CTHT_0004500 (Uncharacterized protein), Chaetomium thermophilum [G0RXW2]

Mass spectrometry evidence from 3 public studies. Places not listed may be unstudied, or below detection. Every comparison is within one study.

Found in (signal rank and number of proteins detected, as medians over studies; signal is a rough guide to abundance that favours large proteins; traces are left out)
- cultured cells	#510 of 5000 (1 study)
- mycelium	#660 of 3700 (1 study)

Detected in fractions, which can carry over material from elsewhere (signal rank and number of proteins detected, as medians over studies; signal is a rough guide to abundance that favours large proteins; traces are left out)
- cultured cells, high-molecular-weight SEC fractions	#740 of 3000 (1 study)